FBP1 (Fructose-1,6-bisphosphatase 1) in Equus caballus

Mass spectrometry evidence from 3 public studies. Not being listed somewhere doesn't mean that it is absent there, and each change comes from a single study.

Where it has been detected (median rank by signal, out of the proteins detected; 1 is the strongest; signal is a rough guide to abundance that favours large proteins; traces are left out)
• seminal plasma: #300 of 550 (1 study)
• endometrium: #1100 of 2000 (1 study)
• articular cartilage: #2000 of 3000 (1 study)